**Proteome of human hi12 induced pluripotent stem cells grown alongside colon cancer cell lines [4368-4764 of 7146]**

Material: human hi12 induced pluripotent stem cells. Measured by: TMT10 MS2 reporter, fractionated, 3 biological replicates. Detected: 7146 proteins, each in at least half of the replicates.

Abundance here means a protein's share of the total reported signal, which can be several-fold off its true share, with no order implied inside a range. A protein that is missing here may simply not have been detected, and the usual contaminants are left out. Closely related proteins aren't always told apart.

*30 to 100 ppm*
A0A1P0AZG4; ABHD11 (sn-1-specific diacylglycerol lipase ABHD11); ABRAXAS2 (BRISC complex subunit Abraxas 2); ACAA1 (3-ketoacyl-CoA thiolase, peroxisomal); ACAD9 (Complex I assembly factor ACAD9, mitochondrial); ACOT13 (Acyl-coenzyme A thioesterase 13); ACSF3 (Malonate--CoA ligase ACSF3, mitochondrial); ADISSP (Adipose-secreted signaling protein); ANAPC2 (Anaphase-promoting complex subunit 2); ANKRD16 (Ankyrin repeat domain-containing protein 16); AP1AR (AP-1 complex-associated regulatory protein); ARF5 (ADP-ribosylation factor 5); ARF6 (ADP-ribosylation factor 6); ARHGAP31 (Rho GTPase-activating protein 31).
ARHGAP42 (Rho GTPase-activating protein 42); ARHGAP45 (Rho GTPase-activating protein 45); ARHGEF12 (Rho guanine nucleotide exchange factor 12); ARMC1 (Armadillo repeat-containing protein 1); ATG13 (Autophagy-related protein 13); ATG16L1 (Autophagy-related protein 16-1); ATG2A (Autophagy-related protein 2 homolog A); ATG9A (Autophagy-related protein 9A); ATM (Serine-protein kinase ATM); BCKDK (Branched-chain alpha-ketoacid dehydrogenase kinase); BID (BH3-interacting domain death agonist); BLTP3B (Bridge-like lipid transfer protein family member 3B); BOD1 (Biorientation of chromosomes in cell division protein 1); BOLA2 (BolA-like protein 2).
BPNT2 (Golgi-resident adenosine 3',5'-bisphosphate 3'-phosphatase); BUD23 (18S rRNA (guanine-N(7))-methyltransferase); C18orf21 (UPF0711 protein C18orf21); C1orf174 (UPF0688 protein C1orf174); C1orf52 (UPF0690 protein C1orf52); C2CD4C (C2 calcium-dependent domain-containing protein 4C); CAPN15 (Calpain-15); CASP6 (Caspase-6); CBFB (Core-binding factor subunit beta); CCDC14 (Coiled-coil domain-containing protein 14); CCNK (Cyclin-K); CCP110 (Centriolar coiled-coil protein of 110 kDa); CD46 (Membrane cofactor protein); CD63 (CD63 antigen).
CDC37L1 (Hsp90 co-chaperone Cdc37-like 1); CDC45 (Cell division control protein 45 homolog); CDCA5 (Sororin); CDCP1 (CUB domain-containing protein 1); CDK17 (Cyclin-dependent kinase 17); CENPS (Centromere protein S); CEP57 (Centrosomal protein of 57 kDa); CEP72 (Centrosomal protein of 72 kDa); CEP76 (Centrosomal protein of 76 kDa); CEP78 (Centrosomal protein of 78 kDa); CEP83 (Centrosomal protein of 83 kDa); CFAP20 (Cilia- and flagella-associated protein 20); CHID1 (Chitinase domain-containing protein 1); CHST10 (Carbohydrate sulfotransferase 10).
CLPTM1L (Lipid scramblase CLPTM1L); CMBL (Carboxymethylenebutenolidase homolog); COA1 (Cytochrome c oxidase assembly factor 1 homolog); COL1A2 (Collagen alpha-2(I) chain); COX18 (Cytochrome c oxidase assembly protein COX18, mitochondrial); CPT1A (Carnitine O-palmitoyltransferase 1, liver isoform); CSPP1 (Centrosome and spindle pole-associated protein 1); CSTB (Cystatin-B); CTNNAL1 (Alpha-catulin); CTSB (Cathepsin B); CUL7 (Cullin-7); CYC1 (Cytochrome c1, heme protein, mitochondrial); DAGLB (Diacylglycerol lipase-beta); DCAF12L1/DCAF12L2 (DDB1- and CUL4-associated factor 12-like protein 1).
DCK (Deoxycytidine kinase); DCP1A (mRNA-decapping enzyme 1A); DCP1B (mRNA-decapping enzyme 1B); DCUN1D3 (DCN1-like protein 3); DDB2 (DNA damage-binding protein 2); DDR1 (Epithelial discoidin domain-containing receptor 1); DECR1 (2,4-dienoyl-CoA reductase [(3E)-enoyl-CoA-producing], mitochondrial); DERL1 (Derlin-1); DHX35 (Probable ATP-dependent RNA helicase DHX35); DIABLO (Diablo IAP-binding mitochondrial protein); DNAJA4 (DnaJ homolog subfamily A member 4); DNAJC25 (DnaJ homolog subfamily C member 25); DNAL1 (Dynein axonemal light chain 1); DNPH1 (5-hydroxymethyl-dUMP N-hydrolase).
DOCK1 (Dedicator of cytokinesis protein 1); DOCK4 (Dedicator of cytokinesis protein 4); DOCK9 (Dedicator of cytokinesis protein 9); DOHH (Deoxyhypusine hydroxylase); DPH2 (2-(3-amino-3-carboxypropyl)histidine synthase subunit 2); DPH6 (Diphthine--ammonia ligase); DR1 (Protein Dr1); DROSHA (Ribonuclease 3); DUS3L (tRNA-dihydrouridine(47) synthase [NAD(P)(+)]-like); DUSP23 (Dual specificity protein phosphatase 23); DYM (Dymeclin); DYRK1A (Dual specificity tyrosine-phosphorylation-regulated kinase 1A); E2F4 (Transcription factor E2F4); EHD2 (EH domain-containing protein 2).
ELMOD2 (ELMO domain-containing protein 2); EML1 (Echinoderm microtubule-associated protein-like 1); EOGT (EGF domain-specific O-linked N-acetylglucosamine transferase); EP300 (Histone acetyltransferase p300); EPB41L1 (Band 4.1-like protein 1); EPN2 (Epsin-2); EPS8 (Epidermal growth factor receptor kinase substrate 8); ERI3 (ERI1 exoribonuclease 3); ETFDH (Electron transfer flavoprotein-ubiquinone oxidoreductase, mitochondrial); ETV1/ETV5/ETV4 (ETS translocation variant 1); FABP7 (Fatty acid-binding protein, brain); FAM111A (Serine protease FAM111A); FAM133B (Protein FAM133B); FAM193A (Protein FAM193A).
FBXO2 (F-box only protein 2); FER (Tyrosine-protein kinase Fer); FERMT1 (Fermitin family homolog 1); FGD6 (FYVE, RhoGEF and PH domain-containing protein 6); FGF2 (Fibroblast growth factor 2); FKBPL (FK506-binding protein-like); FOXK2 (Forkhead box protein K2); FPGS (Folylpolyglutamate synthase, mitochondrial); FUCA2 (Plasma alpha-L-fucosidase); GALNT3 (Polypeptide N-acetylgalactosaminyltransferase 3); GK/GK3 (Glycerol kinase); GLE1 (mRNA export factor GLE1); GLI2 (Zinc finger protein GLI2); GLTP (Glycolipid transfer protein).
GPAA1 (GPI-anchor transamidase component GPAA1); GPAT4 (Glycerol-3-phosphate acyltransferase 4); GPD1L (Glycerol-3-phosphate dehydrogenase 1-like protein); GPRASP2 (G-protein coupled receptor-associated sorting protein 2); GPSM1 (G-protein-signaling modulator 1); GRB7 (Growth factor receptor-bound protein 7); GRIP1 (Glutamate receptor-interacting protein 1); GSTM3 (Glutathione S-transferase Mu 3); GTPBP6 (Putative GTP-binding protein 6); HAUS4 (HAUS augmin-like complex subunit 4); HDDC2 (5'-deoxynucleotidase HDDC2); HEATR5A (HEAT repeat-containing protein 5A); HEATR6 (HEAT repeat-containing protein 6); HELB (DNA helicase B).
HEPH (Hephaestin); HINT3 (Adenosine 5'-monophosphoramidase HINT3); HMG20B (SWI/SNF-related matrix-associated actin-dependent regulator of chromatin subfamily E member 1-related); HMGXB4 (HMG domain-containing protein 4); HPDL (4-hydroxyphenylpyruvate dioxygenase-like protein); HPS3 (BLOC-2 complex member HPS3); HPS5 (BLOC-2 complex member HPS5); IBTK (Inhibitor of Bruton tyrosine kinase); IDH3G (Isocitrate dehydrogenase [NAD] subunit gamma, mitochondrial); INTS10 (Integrator complex subunit 10); INTS2 (Integrator complex subunit 2); ISCU (Iron-sulfur cluster assembly enzyme ISCU); ITPK1 (Inositol-tetrakisphosphate 1-kinase); JADE1 (Protein Jade-1).
JADE2 (E3 ubiquitin-protein ligase Jade-2); JADE3 (Protein Jade-3); JAM3 (Junctional adhesion molecule C); KDM4A (Lysine-specific demethylase 4A); KIAA0753 (Protein moonraker); KLHL12 (Kelch-like protein 12); LAGE3 (EKC/KEOPS complex subunit LAGE3); LAMA1 (Laminin subunit alpha-1); LAMTOR1 (Ragulator complex protein LAMTOR1); LANCL1 (Glutathione S-transferase LANCL1); LIMCH1 (LIM and calponin homology domains-containing protein 1); LIMD1 (LIM domain-containing protein 1); LIN9 (Protein lin-9 homolog); LPIN2 (Phosphatidate phosphatase LPIN2).
LRCH3 (DISP complex protein LRCH3); LRG1 (Leucine-rich alpha-2-glycoprotein); LRRC8C (Volume-regulated anion channel subunit LRRC8C); LRRFIP2 (Leucine-rich repeat flightless-interacting protein 2); LSM8 (U6 snRNA-associated Sm-like protein LSm8); MADD (MAP kinase-activating death domain protein); MAN1B1 (Endoplasmic reticulum mannosyl-oligosaccharide 1,2-alpha-mannosidase); MANBA (Beta-mannosidase); MAPK8 (Mitogen-activated protein kinase 8); MCC (Colorectal mutant cancer protein); MCCC1 (Methylcrotonoyl-CoA carboxylase subunit alpha, mitochondrial); MEAF6 (Chromatin modification-related protein MEAF6); MECR (Enoyl-[acyl-carrier-protein] reductase, mitochondrial); MED11 (Mediator of RNA polymerase II transcription subunit 11).
MED14 (Mediator of RNA polymerase II transcription subunit 14); MED24 (Mediator of RNA polymerase II transcription subunit 24); MED4 (Mediator of RNA polymerase II transcription subunit 4); MEF2D (Myocyte-specific enhancer factor 2D); METTL1 (tRNA (guanine-N(7)-)-methyltransferase); MID1IP1 (Mid1-interacting protein 1); MIDEAS (Mitotic deacetylase-associated SANT domain protein); MIS12 (Protein MIS12 homolog); MLKL (Mixed lineage kinase domain-like protein); MME (Neprilysin); MOCS3 (Adenylyltransferase and sulfurtransferase MOCS3); MRFAP1 (MORF4 family-associated protein 1); MRPL16 (Large ribosomal subunit protein uL16m); MRPL20 (Large ribosomal subunit protein bL20m).
MRPL23 (Large ribosomal subunit protein uL23m); MRPL57 (Large ribosomal subunit protein mL63); MRPS6 (Small ribosomal subunit protein bS6m); MRTFB (Myocardin-related transcription factor B); MSI2 (RNA-binding protein Musashi homolog 2); MSRA (Mitochondrial peptide methionine sulfoxide reductase); MTFR1 (Mitochondrial fission regulator 1); MTHFR (Methylenetetrahydrofolate reductase (NADPH)); MTMR6 (Phosphatidylinositol-3,5-bisphosphate 3-phosphatase MTMR6); MUL1 (Mitochondrial ubiquitin ligase activator of NFKB 1); MYL3/MYL1 (Myosin light chain 3); MYLK (Myosin light chain kinase, smooth muscle); MYO19 (Unconventional myosin-XIX); NAA20 (N-alpha-acetyltransferase 20).
NDUFA5 (NADH dehydrogenase [ubiquinone] 1 alpha subcomplex subunit 5); NDUFB4 (NADH dehydrogenase [ubiquinone] 1 beta subcomplex subunit 4); NDUFV3 (NADH dehydrogenase [ubiquinone] flavoprotein 3, mitochondrial); NEK3 (Serine/threonine-protein kinase Nek3); NF1 (Neurofibromin); NFU1 (NFU1 iron-sulfur cluster scaffold homolog, mitochondrial); NME3 (Nucleoside diphosphate kinase 3); NME6 (Nucleoside diphosphate kinase 6); NSL1 (Kinetochore-associated protein NSL1 homolog); NT5C (5'(3')-deoxyribonucleotidase, cytosolic type); NUBP1 (Cytosolic Fe-S cluster assembly factor NUBP1); NUDT3 (Diphosphoinositol polyphosphate phosphohydrolase 1); NUFIP1 (FMR1-interacting protein NUFIP1); OLFML3 (Olfactomedin-like protein 3).
ORC1 (Origin recognition complex subunit 1); OS9 (Protein OS-9); P4HA2 (Prolyl 4-hydroxylase subunit alpha-2); PAIP2B (Polyadenylate-binding protein-interacting protein 2B); PATJ (InaD-like protein); PCTP (Phosphatidylcholine transfer protein); PCYOX1 (Prenylcysteine oxidase 1); PDF (Peptide deformylase, mitochondrial); PDRG1 (p53 and DNA damage-regulated protein 1); PDZD11 (PDZ domain-containing protein 11); PEF1 (Peflin); PFDN4 (Prefoldin subunit 4); PHF8 (Histone lysine demethylase PHF8); PHYHIPL/PHYHIP (Phytanoyl-CoA hydroxylase-interacting protein-like).
PI4K2A (Phosphatidylinositol 4-kinase type 2-alpha); PICK1 (PRKCA-binding protein); PIGU (GPI-anchor transamidase component PIGU); PIPOX (Peroxisomal sarcosine oxidase); PJA2 (E3 ubiquitin-protein ligase Praja-2); PKN3 (Serine/threonine-protein kinase N3); PLBD1 (Phospholipase B-like 1); PLBD2 (Putative phospholipase B-like 2); PLCXD1 (PI-PLC X domain-containing protein 1); PNMA8A (Paraneoplastic antigen-like protein 8A); PPM1H (Protein phosphatase 1H); PPOX (Protoporphyrinogen oxidase); PPP1R37 (Protein phosphatase 1 regulatory subunit 37); PPP1R8 (Nuclear inhibitor of protein phosphatase 1).
PPP2CB (Serine/threonine-protein phosphatase 2A catalytic subunit beta isoform); PRAG1 (Inactive tyrosine-protein kinase PRAG1); PRKACA (cAMP-dependent protein kinase catalytic subunit alpha); PRKACB (cAMP-dependent protein kinase catalytic subunit beta); PRKCA (Protein kinase C alpha type); PRKCB (Protein kinase C beta type); PRKD2 (Serine/threonine-protein kinase D2); PRKRIP1 (PRKR-interacting protein 1); PRMT9 (Protein arginine N-methyltransferase 9); PRPF18 (Pre-mRNA-splicing factor 18); PRR5 (Proline-rich protein 5); PSMG2 (Proteasome assembly chaperone 2); PTMS (Parathymosin); PTPRG (Receptor-type tyrosine-protein phosphatase gamma).
PTPRS (Receptor-type tyrosine-protein phosphatase S); PTRH2 (Peptidyl-tRNA hydrolase 2, mitochondrial); QDPR (Dihydropteridine reductase); RAB11FIP5 (Rab11 family-interacting protein 5); RAB39B (Ras-related protein Rab-39B); RAB4A (Ras-related protein Rab-4A); RAB9A (Ras-related protein Rab-9A); RABEPK (Rab9 effector protein with kelch motifs); RAD1 (Cell cycle checkpoint protein RAD1); RAMAC/RAMACL (RNA guanine-N7 methyltransferase activating subunit); RANBP10 (Ran-binding protein 10); RASSF3 (Ras association domain-containing protein 3); RASSF7 (Ras association domain-containing protein 7); RBBP9 (Serine hydrolase RBBP9).
RBM41 (RNA-binding protein 41); RBM42 (RNA-binding protein 42); RBX1 (E3 ubiquitin-protein ligase RBX1); RCC1L (RCC1-like G exchanging factor-like protein); RCN3 (Reticulocalbin-3); RESF1 (Retroelement silencing factor 1); RETSAT (All-trans-retinol 13,14-reductase); REXO1 (RNA exonuclease 1 homolog); RIN1 (Ras and Rab interactor 1); RIOX1 (Ribosomal oxygenase 1); RNF10 (E3 ubiquitin-protein ligase RNF10); RNF123 (E3 ubiquitin-protein ligase RNF123); RNF14 (E3 ubiquitin-protein ligase RNF14); RNPS1 (RNA-binding protein with serine-rich domain 1).
RPUSD4 (Pseudouridylate synthase RPUSD4, mitochondrial); RSL24D1 (Probable ribosome biogenesis protein RLP24); RTEL1 (Regulator of telomere elongation helicase 1); RXRA/RXRG (Retinoic acid receptor RXR-alpha); SASH1 (SAM and SH3 domain-containing protein 1); SC5D (Lathosterol oxidase); SCCPDH (Saccharopine dehydrogenase-like oxidoreductase); SCLT1 (Sodium channel and clathrin linker 1); SCLY (Selenocysteine lyase); SDF2L1 (Stromal cell-derived factor 2-like protein 1); SECISBP2L (Selenocysteine insertion sequence-binding protein 2-like); SEMA3A (Semaphorin-3A); SEMA4B (Semaphorin-4B); SERINC1 (Serine incorporator 1).
SETD6 (N-lysine methyltransferase SETD6); SGF29 (SAGA-associated factor 29); SH2D4A (SH2 domain-containing protein 4A); SHARPIN (Sharpin); SHROOM3 (Protein Shroom3); SIPA1 (Signal-induced proliferation-associated protein 1); SIRT3 (NAD-dependent protein deacetylase sirtuin-3, mitochondrial); SLC33A1 (Acetyl-coenzyme A transporter 1); SLC35B2 (Adenosine 3'-phospho 5'-phosphosulfate transporter 1); SLC38A9 (Neutral amino acid transporter 9); SLC43A2 (Large neutral amino acids transporter small subunit 4); SLC43A3 (Equilibrative nucleobase transporter 1); SLC44A1 (Choline transporter-like protein 1); SMAD3 (Mothers against decapentaplegic homolog 3).
SMARCA2 (SWI/SNF-related matrix-associated actin-dependent regulator of chromatin subfamily A member 2); SMYD4 (Protein-lysine N-methyltransferase SMYD4); SNAPC3 (snRNA-activating protein complex subunit 3); SNCA (Alpha-synuclein); SNIP1 (Smad nuclear-interacting protein 1); SNX15 (Sorting nexin-15); SNX7 (Sorting nexin-7); SOX11 (Transcription factor SOX-11); SOX3 (Transcription factor SOX-3); SOX4 (Transcription factor SOX-4); SP110 (Sp110 nuclear body protein); SPC25 (Kinetochore protein Spc25); SPICE1 (Spindle and centriole-associated protein 1); SPPL2A (Signal peptide peptidase-like 2A).
SQOR (Sulfide:quinone oxidoreductase, mitochondrial); SRA1 (Steroid receptor RNA activator 1); STAT2 (Signal transducer and activator of transcription 2); STAT6 (Signal transducer and activator of transcription 6); STMN2 (Stathmin-2); SUMF1 (Formylglycine-generating enzyme); SUOX (Sulfite oxidase, mitochondrial); SURF2 (Surfeit locus protein 2); TAF2 (Transcription initiation factor TFIID subunit 2); TANC1 (Protein TANC1); TEAD1/TEAD4/TEAD3 (Transcriptional enhancer factor TEF-1); TERF2 (Telomeric repeat-binding factor 2); TGFB1 (Transforming growth factor beta-1 proprotein); TGFBRAP1 (Transforming growth factor-beta receptor-associated protein 1).
THOC6 (THO complex subunit 6); TMCO1 (Calcium load-activated calcium channel); TMEM109 (Voltage-gated monoatomic cation channel TMEM109); TMEM179B (Transmembrane protein 179B); TMEM30A (Cell cycle control protein 50A); TMEM43 (Transmembrane protein 43); TOPORS (E3 ubiquitin-protein ligase Topors); TOR4A (Torsin-4A); TRAF3IP1 (TRAF3-interacting protein 1); TRAPPC12 (Trafficking protein particle complex subunit 12); TRAPPC5 (Trafficking protein particle complex subunit 5); TRIM4 (E3 ubiquitin-protein ligase TRIM4); TRMU (Mitochondrial tRNA-specific 2-thiouridylase 1); TSEN54 (tRNA-splicing endonuclease subunit Sen54).
TTC19 (Tetratricopeptide repeat protein 19, mitochondrial); TTC33 (Tetratricopeptide repeat protein 33); TTC5 (Tetratricopeptide repeat protein 5); TTC9C (Tetratricopeptide repeat protein 9C); TUBA1B (Tubulin alpha-1B chain); UBE2E1 (Ubiquitin-conjugating enzyme E2 E1); UBE2E3/UBE2E2 (Ubiquitin-conjugating enzyme E2 E3); UBE2T (Ubiquitin-conjugating enzyme E2 T); UBN2 (Ubinuclein-2); UBQLN1 (Ubiquilin-1); UBXN2A (UBX domain-containing protein 2A); UFSP2 (Ufm1-specific protease 2); UGT8 (2-hydroxyacylsphingosine 1-beta-galactosyltransferase); UNG (Uracil-DNA glycosylase).
UTP23 (rRNA-processing protein UTP23 homolog); UXS1 (UDP-glucuronic acid decarboxylase 1); UXT (Protein UXT); VAMP3 (Vesicle-associated membrane protein 3); VEZT (Vezatin); VPS25 (Vacuolar protein-sorting-associated protein 25); WARS2 (Tryptophan--tRNA ligase, mitochondrial); WASF1 (Actin-binding protein WASF1); WDR55 (WD repeat-containing protein 55); WDR6 (tRNA (34-2'-O)-methyltransferase regulator WDR6); WRAP53 (Telomerase Cajal body protein 1); XPNPEP3 (Xaa-Pro aminopeptidase 3); ZBED1 (E3 SUMO-protein ligase ZBED1); ZCCHC9 (Zinc finger CCHC domain-containing protein 9).
ZFTRAF1 (Zinc finger TRAF-type-containing protein 1); ZNF581 (Zinc finger protein 581); ZNF649 (Zinc finger protein 649); ZNF8 (Zinc finger protein 8); ZNG1E/ZNG1C/ZNG1F (Zinc-regulated GTPase metalloprotein activator 1E).